## Mus musculus Methionine--tRNA ligase, cytoplasmic (Mars1) (entries 1 to 213 of 426)

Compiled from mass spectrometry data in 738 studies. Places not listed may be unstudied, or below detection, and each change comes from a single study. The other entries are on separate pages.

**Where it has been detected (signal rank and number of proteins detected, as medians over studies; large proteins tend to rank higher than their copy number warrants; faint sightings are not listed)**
- spermatocytes	rank 160 of 7000 (1 study)
- lymph node T cells	rank 190 of 7000 (1 study)
- spermatogonia	rank 260 of 5900 (2 studies)
- B16-F10 cells	rank 310 of 7400 (1 study)
- reticulocytes	rank 170 of 2000 (1 study)
- Ba/F3 cells	rank 270 of 4900 (3 studies, 240 to 420)
- cytotoxic T cells	rank 330 of 6600 (5 studies, 300 to 460)
- E0771 cells	rank 330 of 6000 (1 study)
- Th17 cells	rank 290 of 4600 (2 studies, 240 to 330)
- activated B cells	rank 410 of 7800 (2 studies, 380 to 440)
- Hoxb8-FL cells	rank 240 of 2600 (1 study)
- lung fibroblasts	rank 400 of 7100 (1 study)
- CLU177 cells	rank 300 of 4100 (1 study)
- cortical neurons (Mus musculus with West Nile virus)	rank 330 of 4800 (1 study)
- gastruloids	rank 340 of 5000 (1 study)
- muscle satellite cells	rank 260 of 2700 (1 study)
- induced regulatory T cells	rank 310 of 3800 (1 study)
- activated CD4+ T cells	rank 340 of 4600 (2 studies, 230 to 450)
- embryo head	rank 430 of 7400 (1 study)
- NCU10K cells	rank 300 of 3600 (1 study)
- activated splenocytes	rank 400 of 5000 (1 study)
- embryonic stem cells	rank 400 of 4900 (26 studies, middle half 340 to 640)
- anterior presomitic mesoderm	rank 500 of 7500 (1 study)
- spinal cord neural stem cells	rank 430 of 5400 (1 study)
- lung adenocarcinoma cells	rank 440 of 5500 (1 study)
- LM3 cells	rank 450 of 5800 (1 study)
- somites	rank 520 of 7500 (1 study)
- CT26 cells	rank 280 of 2100 (1 study)
- LLC cells	rank 460 of 5500 (1 study)
- blood progenitor cells	rank 580 of 8300 (1 study)
- MutuDC cells	rank 520 of 6400 (1 study)
- Th2 cells	rank 550 of 7200 (2 studies, 420 to 670)
- posterior presomitic mesoderm	rank 560 of 7400 (1 study)
- fibroblasts	rank 530 of 6400 (2 studies, 430 to 640)
- dorsal root ganglion	rank 600 of 7900 (3 studies, 390 to 630)
- mIMCD-3 cells	rank 480 of 5100 (2 studies, 280 to 680)
- AML cells	rank 520 of 5600 (1 study)
- ileum	rank 540 of 6100 (1 study)
- ML-1 cells	rank 580 of 7000 (1 study)
- neocortex	rank 500 of 5100 (1 study)
- T-cell blasts	rank 450 of 4100 (1 study)
- Hoxb8 progenitor cells	rank 480 of 4800 (1 study)
- pericytes	rank 510 of 5000 (1 study)
- retinal progenitor cells	rank 490 of 4700 (1 study)
- skin fibroblasts	rank 530 of 5400 (1 study)
- head	rank 550 of 5800 (1 study)
- kidney medullary cells	rank 470 of 4200 (1 study)
- pluripotent stem cells	rank 610 of 7000 (1 study)
- round spermatids	rank 580 of 6100 (2 studies, 440 to 730)
- cancer-associated fibroblasts	rank 550 of 5500 (1 study)
- CD8+ T cells	rank 600 of 6500 (15 studies, middle half 360 to 810)
- CGR8 cells	rank 580 of 6000 (1 study)
- IMG microglial cells	rank 660 of 7700 (2 studies, 610 to 710)
- proximal colon	rank 590 of 5900 (1 study)
- bone marrow inflammatory monocytes	rank 630 of 6700 (1 study)
- preosteoclasts	rank 580 of 5600 (1 study)
- MPC3 cells	rank 400 of 2500 (1 study)
- distal colon	rank 610 of 6000 (1 study)
- TtT/GF cells	rank 350 of 2000 (1 study)
- hepatoma cells	rank 760 of 8600 (1 study)
- γδT17 cells	rank 650 of 6100 (1 study)
- lung tumor	rank 590 of 5000 (2 studies, 460 to 720)
- small cell lung cancer cells	rank 630 of 5700 (1 study)
- MEF cells	rank 600 of 5100 (1 study)
- lens	rank 460 of 3100 (2 studies, 340 to 580)
- lens fiber cells	rank 420 of 2400 (1 study)
- osteoclasts	rank 510 of 3400 (1 study)
- blastocyst	rank 570 of 4300 (4 studies, 460 to 1800)
- T cells	rank 680 of 6100 (3 studies, 600 to 880)
- RAW264.7 cells	rank 620 of 4900 (5 studies, 380 to 860)
- forebrain excitatory neurons	rank 610 of 4700 (1 study)
- pancreatic cancer organoids	rank 640 of 5100 (1 study)
- B16 cells	rank 670 of 5600 (1 study)
- thalamus	rank 860 of 8800 (1 study)
- preCFU-E bone marrow progenitors	rank 620 of 4400 (1 study)
- Pfa1 cells	rank 620 of 4100 (1 study)
- Hepa 1-6 cells	rank 860 of 7800 (1 study)
- cardiac endothelial cells	rank 460 of 2100 (1 study)
- lymph node fibroblastic reticular cells	rank 520 of 2800 (1 study)
- neural progenitor cells	rank 680 of 4600 (2 studies, 520 to 830)
- RAW264.7 cells (Mus musculus with Streptococcus suis)	rank 530 of 2800 (1 study)
- reprogrammed hepatocytes	rank 620 of 3800 (1 study)
- embryonic fibroblasts	rank 700 of 4800 (26 studies, middle half 480 to 960)
- colon epithelium (Mus musculus with Citrobacter rodentium)	rank 800 of 6300 (1 study)
- cortical neurons	rank 700 of 4900 (9 studies, middle half 470 to 950)
- KPK cells	rank 610 of 3700 (1 study)
- intestinal organoids	rank 700 of 4600 (3 studies, 510 to 850)
- podocytes	rank 760 of 5500 (2 studies, 670 to 850)
- gastric epithelial cells	rank 680 of 4400 (1 study)
- colon epithelial cells	rank 710 of 4700 (5 studies, 450 to 1900)
- NIH-3T3 cells	rank 700 of 4600 (8 studies, middle half 660 to 920)
- BV-2 cells	rank 810 of 6000 (5 studies, 500 to 1100)
- C2C12 cells	rank 830 of 6100 (2 studies, 660 to 990)
- iKras PDAC cells	rank 760 of 5100 (1 study)
- testis	rank 800 of 5500 (8 studies, middle half 580 to 1100)
- bone marrow pro/pre-B cells	rank 700 of 4200 (1 study)
- neuroblastoma tumor	rank 1000 of 8200 (2 studies, 860 to 1100)
- immortalized bone marrow-derived macrophages	rank 730 of 4400 (5 studies, 390 to 1600)
- nucleus pulposus	rank 720 of 4300 (1 study)
- embryonic cerebral cortex	rank 870 of 6200 (2 studies, 730 to 1000)
- diaphragm	rank 870 of 6100 (1 study)
- primary myoblasts	rank 800 of 5000 (2 studies, 620 to 970)
- hematopoietic progenitor cells	rank 910 of 6600 (1 study)
- spleen B cells	rank 870 of 5900 (2 studies, 860 to 880)
- inhibitory forebrain neurons	rank 700 of 3800 (1 study)
- spinal cord stem cell cultures	rank 800 of 4900 (1 study)
- CD4+ T cells	rank 890 of 6100 (9 studies, middle half 770 to 1100)
- glomeruli	rank 1100 of 9700 (1 study)
- Paneth cells (Mus musculus with Salmonella enterica)	rank 780 of 4600 (1 study)
- spleen T cells	rank 660 of 3300 (1 study)
- submandibular gland	rank 710 of 3900 (1 study)
- pancreas	rank 1000 of 7400 (2 studies, 950 to 1100)
- mini-oocytes	rank 910 of 6000 (1 study)
- primary neurons	rank 1100 of 9200 (1 study)
- hippocampal neurons	rank 1000 of 7300 (2 studies, 680 to 1300)
- bone marrow-derived dendritic cells (Mus musculus with Murine coronavirus)	rank 600 of 2600 (1 study)
- lung tumor-derived cells	rank 510 of 1800 (1 study)
- Pfa1 embryonic fibroblasts	rank 530 of 1900 (1 study)
- preMegE bone marrow progenitors	rank 780 of 4200 (1 study)
- mammary tumor cells	rank 630 of 2700 (1 study)
- spleen	rank 980 of 6600 (11 studies, middle half 770 to 1300)
- lineage-negative bone marrow cells	rank 770 of 4000 (1 study)
- BMA3.1A7 cells	rank 900 of 5500 (1 study)
- KP-1 cells	rank 730 of 3600 (1 study)
- immortalized macrophages	rank 710 of 3400 (2 studies, 470 to 960)
- Neuro-2a cells	rank 880 of 5200 (4 studies, 720 to 1100)
- natural killer cells	rank 830 of 4600 (1 study)
- prefrontal cortex	rank 920 of 5600 (4 studies, 760 to 1300)
- naive CD4+ T cells	rank 760 of 3800 (3 studies, 620 to 1100)
- Paneth cells	rank 830 of 4600 (1 study)
- colon (Mus musculus with Citrobacter rodentium)	rank 860 of 4700 (1 study)
- bone marrow monocytes	rank 800 of 4100 (1 study)
- neural retina	rank 990 of 6200 (2 studies, 730 to 1300)
- hippocampal slice culture	rank 530 of 1800 (1 study)
- MIN6 cells	rank 950 of 5600 (2 studies, 560 to 1300)
- GT1-7 cells	rank 780 of 3700 (1 study)
- midbrain	rank 930 of 5100 (1 study)
- leukemia stem cells	rank 1000 of 6100 (2 studies, 800 to 1200)
- naive CD8+ T cells	rank 900 of 4700 (2 studies, 770 to 1000)
- AML12 cells	rank 870 of 4100 (3 studies, 560 to 1100)
- pancreatic cancer cells	rank 1100 of 7100 (1 study)
- tenocytes	rank 1100 of 6200 (1 study)
- thymus	rank 1200 of 7800 (3 studies, 440 to 1300)
- Hoxb8-derived neutrophils	rank 880 of 3900 (1 study)
- blood plasma	rank 390 of 770 (2 studies, 320 to 470)
- calvarial osteoblasts	rank 990 of 4800 (1 study)
- intestinal epithelial cells	rank 1200 of 7300 (1 study)
- cortico-hippocampal neurons	rank 880 of 3800 (1 study)
- cortical projection neurons	rank 540 of 1400 (1 study)
- back skin	rank 870 of 3600 (1 study)
- granulosa cells	rank 830 of 3200 (1 study)
- paw skin	rank 1200 of 6900 (2 studies, 970 to 1500)
- bEnd.3 cells	rank 1100 of 5300 (2 studies, 900 to 1300)
- spinal cord macrophages	rank 1400 of 8400 (1 study)
- alveolar macrophages	rank 960 of 4000 (1 study)
- bone marrow	rank 1000 of 4400 (4 studies, 920 to 1500)
- tail tendon	rank 740 of 2300 (1 study)
- B cells	rank 1200 of 6000 (3 studies, 850 to 1300)
- Y1 cells	rank 900 of 3400 (1 study)
- cortical cultures (Mus musculus with Human alphaherpesvirus 1)	rank 990 of 4100 (1 study)
- hepatocytes	rank 1300 of 6600 (3 studies, 570 to 2100)
- pancreatic islets	rank 1200 of 5900 (5 studies, 470 to 1800)
- pulmonary artery smooth muscle cells	rank 740 of 2200 (1 study)
- Hoxb8-derived macrophages	rank 1100 of 5100 (2 studies, 950 to 1300)
- subcutaneous adipose tissue	rank 1300 of 6200 (2 studies, 680 to 1800)
- liver	rank 1100 of 4800 (84 studies, middle half 840 to 1400)
- sublingual gland	rank 1000 of 3900 (1 study)
- neural stem cells	rank 980 of 3600 (4 studies, 470 to 1200)
- visceral adipose tissue	rank 1300 of 6300 (2 studies, 810 to 1800)
- activated T cells	rank 790 of 2300 (1 study)
- cardiac outflow tract	rank 1300 of 6200 (1 study)
- tibialis anterior muscle	rank 740 of 2000 (3 studies, 720 to 1800)
- retina	rank 1100 of 4400 (13 studies, middle half 760 to 1400)
- bone marrow neutrophils	rank 1100 of 4000 (3 studies, 640 to 1100)
- pre-B cells	rank 920 of 3000 (2 studies, 430 to 1400)
- ovary	rank 1400 of 6900 (2 studies, 1100 to 1700)
- cortical cultures	rank 1100 of 4200 (1 study)
- bone marrow-derived macrophages	rank 1100 of 4300 (12 studies, middle half 790 to 1400)
- J774A.1 cells	rank 1300 of 5900 (1 study)
- morula	rank 1000 of 3500 (2 studies, 990 to 1000)
- forebrain	rank 1500 of 7600 (1 study)
- blood basophils	rank 1000 of 3700 (1 study)
- left atrium	rank 1200 of 5300 (2 studies, 1100 to 1400)
- muscle	rank 1000 of 3500 (1 study)
- type II pneumocytes	rank 690 of 1600 (1 study)
- mixed forebrain culture	rank 1000 of 3300 (1 study)
- peritoneal macrophages	rank 1400 of 6800 (1 study)
- C2C12 myoblasts	rank 740 of 1700 (1 study)
- cardiomyocytes	rank 1100 of 3900 (2 studies, 890 to 1400)
- pancreatic epithelial cells	rank 1300 of 5400 (1 study)
- right atrium	rank 1300 of 5500 (2 studies, 1200 to 1500)
- cerebral cortex	rank 1200 of 4400 (14 studies, middle half 820 to 1800)
- cultured microglia	rank 1500 of 7000 (1 study)
- embryo	rank 1300 of 5400 (2 studies, 480 to 2200)
- lung neutrophils	rank 1200 of 4000 (2 studies, 1100 to 1200)
- forepaw	rank 1100 of 3500 (1 study)
- heart left ventricle	rank 1100 of 3500 (4 studies, 680 to 1500)
- stomach	rank 1600 of 7700 (3 studies, 1200 to 2000)
- cerebellum	rank 1400 of 5500 (9 studies, middle half 1200 to 1600)
- RIL-175 cells	rank 810 of 1900 (1 study)
- ventral tegmental area	rank 1100 of 3200 (1 study)
- muscle stem cells	rank 1500 of 5900 (2 studies, 720 to 2200)
- kidney	rank 1400 of 5200 (20 studies, middle half 1200 to 1600)
- sperm	rank 1300 of 4600 (2 studies, 1000 to 1600)
- C2C12 myotubes	rank 1200 of 3700 (4 studies, 520 to 1300)
- dorsal root ganglion macrophages	rank 830 of 1900 (1 study)
- brain	rank 1400 of 4700 (40 studies, middle half 1100 to 1700)
- triceps brachii muscle	rank 890 of 2000 (1 study)
- gonadal white adipocytes	rank 1800 of 7600 (1 study)
- adipose tissue	rank 1600 of 6500 (1 study)
- liver sinusoidal endothelial cells	rank 1600 of 6500 (1 study)
- hippocampal CA pyramidal cell layer	rank 1300 of 3800 (1 study)
- kidney tubules	rank 1600 of 6100 (2 studies, 1500 to 1700)